## mIF3, Mitochondrial translation initiation factor 3, isoform C, Drosophila melanogaster [A0A384ZD34]

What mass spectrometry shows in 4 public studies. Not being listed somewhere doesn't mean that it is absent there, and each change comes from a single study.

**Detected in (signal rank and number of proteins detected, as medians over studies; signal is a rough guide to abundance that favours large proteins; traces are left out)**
* testis  rank 2800 of 5700 (1 study)

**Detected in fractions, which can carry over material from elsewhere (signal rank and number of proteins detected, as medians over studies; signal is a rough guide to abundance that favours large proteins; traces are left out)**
* L2-4 cells, chromatin  rank 970 of 3400 (1 study)

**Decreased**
* P. entomophila infection (16 h) vs uninfected, in dissected guts of adult female Drosophila melanogaster: 2.1× (n=5)

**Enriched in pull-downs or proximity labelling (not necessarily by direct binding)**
* formaldehyde crosslinked vs non-crosslinked, in oligo-dT polyA+ RNA pull-downs from Drosophila S2 cells: 5.8× (n=3)